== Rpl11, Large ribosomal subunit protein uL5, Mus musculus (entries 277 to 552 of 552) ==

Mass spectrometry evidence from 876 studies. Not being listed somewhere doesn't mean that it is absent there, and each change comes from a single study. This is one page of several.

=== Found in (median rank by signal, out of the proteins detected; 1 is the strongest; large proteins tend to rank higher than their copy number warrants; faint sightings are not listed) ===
- renal proximal tubule cells — no. 550 of 2000 (1 study)
- cortical thymic epithelial cells — no. 670 of 2900 (1 study)
- naive CD4+ T cells — no. 770 of 3800 (3 studies, 170 to 2000)
- hippocampal slice culture — no. 530 of 1800 (1 study)
- heart — no. 730 of 3400 (34 studies, middle half 510 to 1100)
- alveolar type 2 cells — no. 780 of 3700 (1 study)
- intestinal smooth muscle — no. 400 of 960 (1 study)
- 1-cell embryo — no. 580 of 2000 (2 studies, 410 to 760)
- skeletal muscle endothelial cells — no. 370 of 810 (1 study)
- cortical neurons (Mus musculus with West Nile virus) — no. 920 of 4800 (1 study)
- rod photoreceptors — no. 430 of 1100 (1 study)
- kidney cortex — no. 560 of 1700 (2 studies, 370 to 740)
- cortical projection neurons — no. 510 of 1400 (1 study)
- KP-1 cells — no. 820 of 3600 (1 study)
- cerebral cortex — no. 920 of 4500 (15 studies, middle half 800 to 1100)
- liver sinusoidal endothelial cells — no. 1100 of 6500 (1 study)
- trachea — no. 490 of 1300 (1 study)
- intestinal dendritic cells — no. 340 of 580 (1 study)
- hypothalamus — no. 880 of 3900 (9 studies, middle half 690 to 910)
- E0771 cells — no. 1100 of 6000 (1 study)
- embryo head — no. 1200 of 7400 (1 study)
- olfactory bulb — no. 980 of 4800 (2 studies, 610 to 1400)
- striatum — no. 980 of 4700 (9 studies, middle half 850 to 1600)
- spleen T cells — no. 830 of 3300 (1 study)
- intestinal villus — no. 460 of 1000 (1 study)
- MH22a cells — no. 1200 of 6300 (1 study)
- hippocampus — no. 920 of 4100 (41 studies, middle half 700 to 1400)
- spinal cord — no. 830 of 3300 (5 studies, 190 to 950)
- liver endothelial cells — no. 940 of 4100 (1 study)
- 4-cell embryo — no. 610 of 1700 (4 studies, 340 to 790)
- extensor digitorum longus muscle — no. 860 of 3400 (2 studies, 690 to 1000)
- liver-recruited macrophages — no. 1000 of 4600 (1 study)
- seminal vesicle — no. 350 of 560 (1 study)
- KPK cells — no. 900 of 3700 (1 study)
- sperm — no. 980 of 4200 (3 studies, 670 to 1000)
- lung fibroblasts — no. 1300 of 7100 (1 study)
- type II pneumocytes — no. 620 of 1600 (1 study)
- cortex — no. 780 of 2500 (3 studies, 510 to 1400)
- full-grown oocytes — no. 730 of 2200 (1 study)
- diaphragm — no. 1200 of 6100 (1 study)
- peripheral nerve — no. 850 of 2900 (1 study)
- blood plasma — no. 770 of 2400 (1 study)
- 2-cell embryo — no. 690 of 1800 (2 studies, 530 to 840)
- cochlea — no. 570 of 1300 (1 study)
- ML-1 cells — no. 1400 of 7000 (1 study)
- brain — no. 1200 of 5000 (42 studies, middle half 820 to 1500)
- back skin dermis — no. 710 of 1900 (1 study)
- ear dermis — no. 730 of 2000 (1 study)
- small intestine — no. 1300 of 6000 (2 studies, 260 to 2300)
- flexor digitorum brevis muscle — no. 680 of 1700 (1 study)
- motor cortex — no. 780 of 2100 (1 study)
- hippocampal graft (Homo sapiens with Mus musculus) — no. 1500 of 7600 (1 study)
- heart infarct border zone — no. 970 of 2900 (1 study)
- medial prefrontal cortex — no. 890 of 2400 (1 study)
- activated CD4+ T cells — no. 1200 of 4600 (2 studies, 1100 to 1400)
- Th17 cells — no. 1200 of 4600 (2 studies, 120 to 2400)
- cerebral microvessels — no. 880 of 2300 (1 study)
- triceps brachii muscle — no. 830 of 2000 (1 study)
- cerebrospinal fluid — no. 830 of 2000 (2 studies, 660 to 1000)
- middle cerebral artery — no. 610 of 1100 (1 study)
- synovial fluid — no. 840 of 2000 (1 study)
- nucleus accumbens — no. 1100 of 3600 (2 studies, 670 to 1600)
- prefrontal cortex — no. 1500 of 5600 (4 studies, 1100 to 1700)
- corpus callosum — no. 1400 of 5100 (2 studies, 1400 to 1500)
- small mesenteric artery — no. 650 of 1100 (1 study)
- colon epithelium (Mus musculus with Citrobacter rodentium) — no. 1600 of 6300 (1 study)
- pancreatic cancer organoids — no. 1500 of 5100 (1 study)
- lung neutrophils — no. 1300 of 4000 (2 studies, 1300 to 1400)
- Renca cells — no. 640 of 920 (1 study)
- cecal contents (microbial community with Mus musculus) — no. 900 of 1800 (1 study)
- muscle — no. 1000 of 2200 (2 studies, 590 to 1500)
- thalamus — no. 2500 of 8800 (1 study)
- colon (Mus musculus with Citrobacter rodentium) — no. 1900 of 4700 (1 study)
- ventral tegmental area — no. 1600 of 3200 (1 study)
- large intestine — no. 2400 of 7300 (1 study)
- rectus femoris muscle — no. 1600 of 2700 (1 study)
- MIN6 cells — no. 2600 of 5600 (2 studies, 770 to 4400)
- gonadal adipose tissue — no. 3300 of 6400 (1 study)

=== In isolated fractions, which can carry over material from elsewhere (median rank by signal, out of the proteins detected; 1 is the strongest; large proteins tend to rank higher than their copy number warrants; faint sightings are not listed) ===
- frontal cortex, synaptosomes — no. 26 of 3000 (1 study)
- kidney, ribosomes — no. 9 of 310 (1 study)
- thymus, ribosomes — no. 8 of 230 (1 study)
- GT1-7 cells, mitochondria — no. 38 of 3400 (1 study)
- GT1-7 cells, light organelle pellet — no. 43 of 3500 (1 study)
- neocortex, 80S ribosomes — no. 38 of 2200 (1 study)
- induced regulatory T cells, cell surface — no. 41 of 2400 (1 study)
- stem cells, chromatin — no. 56 of 4300 (1 study)
- B16-F10 cells, protein aggregates — no. 36 of 1400 (1 study)
- C2C12 cells, cytoplasm — no. 86 of 6900 (1 study)
- neocortex, polysomes — no. 47 of 2000 (1 study)
- 8661 pancreatic cancer cells, culture medium — no. 57 of 2600 (1 study)
- MC3T3-E1 cells, matrix vesicles — no. 45 of 1600 (1 study)
- brain microvessels, microvascular fragments — no. 130 of 9100 (1 study)
- leptotene/zygotene spermatocytes, chromatin — no. 63 of 1700 (1 study)
- pluripotent stem cells, chromatin — no. 120 of 5600 (1 study)
- 9091 pancreatic cancer cells, culture medium — no. 83 of 2700 (1 study)
- heart, decellularized extracellular matrix — no. 84 of 2600 (1 study)
- forebrain, ribosome-enriched fraction — no. 34 of 400 (1 study)
- bone marrow, cytoplasm — no. 150 of 7300 (1 study)
- liver, ribosomes — no. 29 of 280 (1 study)
- pancreas, extracellular matrix-enriched fraction — no. 70 of 1200 (1 study)
- embryonic stem cells, mitotic chromosomes — no. 110 of 3100 (1 study)
- small intestinal epithelial cells, cytosol — no. 150 of 4900 (1 study)
- brain, extracellular vesicles — no. 100 of 2300 (2 studies, 100 to 110)
- mesothelial cells, cytosol — no. 140 of 4200 (1 study)
- J774 macrophages, light membranes — no. 130 of 3100 (1 study)
- embryonic stem cells, ribosome-associated proteins — no. 64 of 730 (1 study)
- embryonic tissues, ribosomes — no. 59 of 570 (1 study)
- hepatic stellate cells, cytosol — no. 140 of 3100 (1 study)
- embryonic stem cells, cytosol — no. 150 of 3300 (1 study)
- Neuro-2a cells, insoluble fraction — no. 81 of 800 (1 study)
- brain, pericentric heterochromatin — no. 160 of 2800 (1 study)
- liver, pericentric heterochromatin — no. 140 of 2100 (1 study)
- heart left ventricle, soluble fraction — no. 190 of 3800 (1 study)
- liver, nuclear extract — no. 250 of 6500 (1 study)
- testis, 80S ribosomes — no. 120 of 1400 (1 study)
- C2C12 cells, nucleus — no. 240 of 5800 (1 study)
- iKras PDAC cells, OOPS organic phase — no. 170 of 2600 (1 study)
- pachytene/diplotene/diakinesis spermatocytes, chromatin — no. 150 of 2000 (1 study)
- mesothelial cells, membranes — no. 260 of 6000 (1 study)
- Neuro-2a cells, soluble fraction — no. 120 of 1300 (1 study)
- inferior colliculus, synaptosome-enriched P2 fraction — no. 260 of 4700 (1 study)
- cerebral cortex, cytosol — no. 350 of 8200 (1 study)
- bronchoalveolar lavage fluid, extracellular vesicles — no. 71 of 330 (1 study)
- embryonic stem cells, ribosome pellet — no. 110 of 730 (1 study)
- brain, ribosomes — no. 75 of 340 (1 study)
- small intestinal epithelial cells, membranes — no. 340 of 6400 (1 study)
- brown adipocytes, mitochondria — no. 240 of 3200 (1 study)
- splenic dendritic cells, intracellular compartment — no. 160 of 1500 (1 study)
- retina, membranes — no. 280 of 4200 (1 study)
- liver, membranes — no. 260 of 3500 (1 study)
- tail tendon, soluble fraction — no. 230 of 2600 (1 study)
- cortical neuron soma, soma — no. 340 of 5800 (1 study)
- Engelbreth-Holm-Swarm sarcoma, extracellular matrix — no. 190 of 1600 (1 study)
- cytotoxic T cells, culture medium — no. 160 of 1000 (1 study)
- E0771 LM2 cells, plasma membrane — no. 290 of 3300 (1 study)
- bone marrow neutrophils, neutrophil extracellular traps — no. 340 of 4600 (1 study)
- macrophages, ribosomes — no. 190 of 1400 (1 study)
- embryonic stem cells, nucleus — no. 340 of 4200 (3 studies, 150 to 400)
- embryonic stem cells, acid-extracted histones — no. 180 of 1200 (1 study)
- skeletal muscle, insoluble fraction — no. 220 of 1800 (1 study)
- brain, nucleus — no. 300 of 3100 (1 study)
- bone marrow, membranes — no. 510 of 8500 (1 study)
- hepatic stellate cells, membranes — no. 350 of 3900 (1 study)
- embryonic fibroblasts, chromatin gradient fraction 3 — no. 180 of 990 (1 study)
- MC38 cells, culture medium — no. 240 of 1800 (1 study)
- kidney, nuclear extract — no. 500 of 7200 (1 study)
- hippocampus, cytosol — no. 520 of 7800 (1 study)
- intestinal organoids, mitochondria — no. 310 of 2700 (1 study)
- bone marrow neutrophils, neutrophil extracellular traps (Mus musculus with SFTS virus) — no. 410 of 4200 (1 study)
- tail tendon, high salt/SDS extract — no. 220 of 1100 (1 study)
- brain endothelial cells, extracellular vesicles — no. 450 of 4900 (1 study)
- embryonic fibroblasts, chromatin gradient fraction 5 — no. 160 of 570 (1 study)
- embryonic fibroblasts, membranes — no. 400 of 3700 (1 study)
- embryonic fibroblasts, chromatin gradient fraction 4 — no. 290 of 1900 (1 study)
- liver, nucleus — no. 360 of 2800 (1 study)
- RAW264.7 cells, phagosomes — no. 360 of 2800 (1 study)
- liver, extracellular vesicles — no. 250 of 1400 (1 study)
- 4T1 cells, extracellular vesicles — no. 230 of 1100 (1 study)
- liver, mitochondria — no. 340 of 2300 (4 studies, 200 to 700)
- epiblast stem cells, chromatin — no. 470 of 4000 (1 study)
- lung, nuclear extract — no. 650 of 7400 (1 study)
- RAW264.7 cells, extracellular vesicles — no. 240 of 930 (1 study)
- T-cell blasts, exosomes — no. 440 of 3100 (1 study)
- cortical neurons, membranes — no. 360 of 1900 (1 study)
- cytotoxic T cells, extracellular vesicles — no. 320 of 1500 (1 study)
- cancer-associated fibroblasts, culture medium — no. 480 of 3400 (1 study)
- bone marrow-derived macrophages, phagosomes — no. 380 of 2100 (1 study)
- liver, post-nuclear supernatant — no. 520 of 3800 (1 study)
- skeletal muscle, soluble fraction — no. 470 of 3100 (1 study)
- T-cell blasts, T-cell immunological synaptosomes — no. 500 of 3300 (1 study)
- adipocytes, extracellular vesicles — no. 370 of 1800 (1 study)
- bone marrow c-Kit+ cells, culture medium — no. 290 of 1000 (1 study)
- embryonic fibroblasts, chromatin gradient fraction 2 — no. 390 of 1900 (1 study)
- liver, cytoplasm — no. 740 of 6600 (1 study)
- cerebral cortex, synaptosomes — no. 820 of 8100 (1 study)
- embryonic stem cells, chromatin — no. 520 of 3200 (5 studies, 240 to 840)
- C2C12 myotubes, culture medium — no. 340 of 1200 (1 study)
- embryonic stem cells, nuclear extract — no. 610 of 3200 (2 studies, 570 to 650)
- retina photoreceptor segments, photoreceptor segments — no. 600 of 3000 (1 study)
- splenic dendritic cells, plasma membrane — no. 400 of 1400 (1 study)
- hippocampus, P2 membrane fraction — no. 590 of 2900 (1 study)
- cortical cultures, culture medium — no. 550 of 2500 (1 study)
- astrocytes, culture medium — no. 680 of 3400 (1 study)
- hippocampus, synaptosomes — no. 750 of 4000 (4 studies, 370 to 1300)
- early differentiated embryonic stem cells, chromatin — no. 780 of 4200 (1 study)
- heart, membranes — no. 630 of 2700 (1 study)
- striatum, synaptosomes — no. 1100 of 7800 (1 study)
- SCLC cells, extracellular vesicles — no. 590 of 2300 (1 study)
- primary myoblasts, cytoplasm — no. 760 of 3800 (1 study)
- heart, mitochondria — no. 550 of 2000 (1 study)
- embryonic fibroblasts, cytoplasm — no. 550 of 2000 (1 study)
- cortical cultures, culture medium (Mus musculus with Human alphaherpesvirus 1) — no. 650 of 2600 (1 study)
- iKras PDAC cells, RNA-bound proteins (OOPS interface) — no. 600 of 2200 (1 study)
- MH-S cells, extracellular vesicles — no. 870 of 4300 (1 study)
- prefrontal cortex, synaptic membranes — no. 790 of 3100 (1 study)
- gonadal white adipocytes, culture medium — no. 1200 of 6900 (1 study)
- striatum, synaptic membranes — no. 820 of 3000 (1 study)
- cerebellum, synaptic membranes — no. 840 of 3000 (1 study)
- brown adipose tissue, mitochondria — no. 1000 of 4300 (1 study)
- retina outer nuclear layer, outer nuclear layer — no. 950 of 3200 (1 study)

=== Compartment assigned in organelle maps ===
- 60s ribosomal subunit — E14TG2a cells
- 60S ribosome — E14TG2a cells

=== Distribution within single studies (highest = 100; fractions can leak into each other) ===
- blastocyst 100, morula 66, germinal vesicle oocytes 20, 4-cell embryo 19, down to 2-cell embryo 9
- left ventricle 100, right ventricle 86, left atrium 51, right atrium 44
- intestinal crypt (Paneth cell-enriched) 100, intestinal smooth muscle 23, intestinal villus 19
- thymus 100, spleen 79, lung 26, kidney 6
- blastocyst 100, morula 58, 8-cell embryo 36, MII oocytes 28, down to late 2-cell embryo 20
- liver 100, kidney 50, brain 34
- liver 100, bone marrow 80, stomach 78, large intestine 76, down to brain 28
- paw skin 100, dorsal root ganglion 93, dorsal spinal cord 31, sciatic nerve 20
- fractions of neural stem cells: cytosol 100, whole 54, nucleus 29
- fractions of 4T1 cells: 2800 g pellet 100, small extracellular vesicles 95, large extracellular vesicles 71, blebbisomes 23, down to motile vesicles 3

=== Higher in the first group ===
- 8-cell embryo vs 4-cell embryo — mouse oocytes and preimplantation embryos — 1.7× (n=3)
- LPS + IL-4 stimulation vs naive — primary B cells from mouse lymph nodes, activated in culture — 1.7× (n=3)
- activated vs naive — primary B cells from mouse lymph nodes — 2.9× (n=3)
- LPS and IL-4 (24 h) vs naive — CD19+ B cells sorted from lymph nodes of adult C57BL/6 mice — 2.6× (n=3)
- anti-CD40 (40 h) vs naive — B cells purified from lymph nodes of adult C57BL/6 mice — 1.7× (n=3)
- anti-CD40 + IL-4 (40 h) vs naive — B cells purified from lymph nodes of adult C57BL/6 mice — 1.7× (n=3)
- anti-IgM (40 h) vs naive — B cells purified from lymph nodes of adult C57BL/6 mice — 2.6× (n=3)
- anti-IgM + anti-CD40 (40 h) vs naive — B cells purified from lymph nodes of adult C57BL/6 mice — 2.7× (n=3); this study has 2 more such comparisons
- blastocyst vs full-grown oocyte — blastocysts from C57BL/6J female x PWK/PhJ male mice, cultured in vitro from 8-cell embryos vs full-grown oocytes of C57BL/6J female mice — 5× (n=2)
- Compound 27 Elovl1 inhibitor (7 days) vs vehicle — membrane fraction of bone marrow cells from INR leukemic mice co-cultured with bone marrow endothelial cells — 2.2× (n=3)
- NAE1 knockout vs wild type — activated CD8+ T cells from mice — 1.6× (n=4)
- CD3/CD28 stimulation for 48 h vs not stimulated, Foxk1 knockout — CD8+ T cells from wild-type mice — 1.7× (n=4)
- lysolecithin lesion at 7 dpi vs no injection — corpus callosum of mice — 1.6× (n=4)
- RAPIDASH eluate vs sucrose cushion pellet — ribosome-associated proteins enriched by RAPIDASH from mouse E14 embryonic stem cells vs ribosome-containing sucrose cushion pellet from mouse E14 embryonic stem cells — 1.7× (n=3)
- 72 h vs 0 h — mouse embryonic stem cell-derived gastruloids — 1.6× (n=3)
- medium from Atg7 knockout adipocytes vs medium from wild type adipocytes, both on high-fat diet — medium conditioned for 24 h by gonadal white adipose tissue adipocytes from high-fat-diet-fed mice — 1.7× (n=4)
- Ssbp1 knockout vs control — ultrapure mitochondria isolated from hearts of 17-week-old mice — 1.5× (n=5)
- DEN-induced tumor vs saline-treated liver — mitochondria isolated from liver of adult C3H/HeJ mice — 1.9× (n=8)
- DEN-induced tumor vs nontumor tissue of DEN-treated mice — mitochondria isolated from liver of adult C3H/HeJ mice — 2.1× (n=9)
- SEKI melanoma xenograft cachexia vs tumour-free controls, females — liver of BALB/c nude mice — 1.3× (n=2)
- MYC-driven hepatocellular carcinoma (MYC on) vs normal liver (MYC off) — liver of LAP-tTA/tetO-MYC mice — 3.9× (n=9)
- Bothrops jararaca venom (3 h) vs saline — lung of mice — 1.6× (n=6)
- morula vs 8-cell embryo — mouse oocytes and pre-implantation embryos, zona pellucida removed — 4.2× (n=2)
- morula vs 8-cell embryo — mouse oocytes and preimplantation embryos — 1.6× (n=3)
- 24 h activation with anti-CD3/CD28 vs resting, young mice — naive CD4+ T cells purified from spleens of mice — 2.1× (n=3)
- cycloheximide vs control — mouse NIH/3T3 fibroblasts — 1.6× (n=4)
- 24 h 2D culture of primary hepatocytes vs whole liver — primary hepatocytes isolated from liver of adult male C57BL/6NTac mice and 2D-cultured vs liver of adult male C57BL/6NTac mice — 2.5× (n=8)
- Pkp2 conditional knockout vs control — right ventricle of mice — 1.7× (n=5)
- R6/2 vs non-carrier, both with astrocyte-targeted ZFP — striatum of mice — 1.7× (n=3)

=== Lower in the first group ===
- low-quality vs standard-quality feeder layer, medium at 6 h — conditioned medium of lethally irradiated mouse 3T3-J2 fibroblast feeder cells — 2.5× (n=3)
- obese vs lean mice, ultracentrifugation-isolated AdEVs — adipocyte-derived extracellular vesicles from epididymal white adipose tissue of male C57BL/6J mice, isolated by ultracentrifugation — 1.8× (n=4)
- M1 polarisation vs M0, wild-type macrophages — conditioned medium (secretome) of cultured wild-type mouse bone marrow-derived macrophages — 1.7× (n=4)
- 4 weeks vs 1 week of age — brain of C57BL/6J mice — 1.7× (n=9)
- 2i + LIF medium vs serum + LIF medium — chromatin purified by SPACE from 46C mouse embryonic stem cells — 1.6× (n=2)
- postnatal day 30 vs postnatal day 1, wild type — whole lenses of postnatal day 30 C57BL/6J mice vs whole lenses of postnatal day 1 C57BL/6J mice — 1.5× (n=3)
- hepatocyte-specific Atg7 knockout vs control — cytoplasmic fraction of livers from 3-month-old C57BL/6 mice — 1.5×
- day 21 vs day 7 of osteogenic differentiation — matrix vesicles isolated from extracellular matrix of MC3T3-E1 mouse osteoblast cultures — 4.5× (n=3)
- Maea conditional knockout vs wild type — sorted blood reticulocytes of mice — 1.3× (n=3)
- 14-week-old vs 4-week-old females — sciatic nerve of C57BL/6J mice — 1.6× (n=3)

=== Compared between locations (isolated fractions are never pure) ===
- MoVes vs small EVs — extracellular vesicles from mouse 4T1 breast cancer cells — 25× lower (n=3)
- MoVes vs large EVs — extracellular vesicles from mouse 4T1 breast cancer cells — 24× lower (n=3)
- brain capillary fraction vs whole brain lysate — Mus musculus — 1.7× higher (n=4)
- isolated brain endothelial cells vs full brain tissue — Mus musculus — 2.7× higher (n=4)
- GFP-positive interneurons vs GFP-negative cells, both from sham mice — Mus musculus — 1.7× higher (n=6)
- dorsal spinal cord vs dorsal root ganglia — Mus musculus — 2.9× lower (n=6)
- crypt region (Paneth cell-enriched) vs villi — laser-capture microdissected regions of mouse small intestine — 5.2× higher (n=3)
- crypt region (Paneth cell-enriched) vs smooth muscle — laser-capture microdissected regions of mouse small intestine — 4.5× higher (n=3)
- kidney vs brain — Mus musculus — 1.5× higher (n=2)
- kidney vs liver, ZT4 — Mus musculus nuclear extract — 2.2× lower (n=3)
- kidney vs liver, ZT7 — Mus musculus nuclear extract — 3.1× lower (n=3)
- kidney vs liver, ZT10 — Mus musculus nuclear extract — 2× lower (n=3)
- left atrium vs left ventricle — heart tissue of mice — 1.7× lower (n=3)
- liver vs kidney — Mus musculus — 1.5× higher (n=4)
- liver vs brain — Mus musculus — 2.9× higher (n=2)
- lung vs kidney — Mus musculus — 4.1× higher (n=3)
- lung vs liver, ZT7 — Mus musculus nuclear extract — 3.7× lower (n=3)
- lung vs liver, ZT10 — Mus musculus nuclear extract — 3.1× lower (n=3)
- nucleus vs whole cell input — mouse neural stem cells — 1.8× lower (n=4)
- nucleus vs cytosol — mouse neural stem cells — 3.5× lower (n=4)
- preCFU-E vs preMegE, both wild type — Mus musculus — 1.5× higher (n=3)
- outer nuclear layer vs photoreceptor segments, in control mice — Mus musculus — 2.1× lower (n=6)
- right atrium vs right ventricle — heart tissue of mice — 2× lower (n=3)
- TIS vs parental cell lysate — Mus musculus T-cell blasts — 2.5× lower (n=3)

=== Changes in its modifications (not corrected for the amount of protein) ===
- S140 phosphorylation (Q9CXW4): day 3 vs day 1 after plating, Erk1 R84H — mouse NIH3T3 cell clones stably expressing human Erk1 — 1.7× lower (n=3)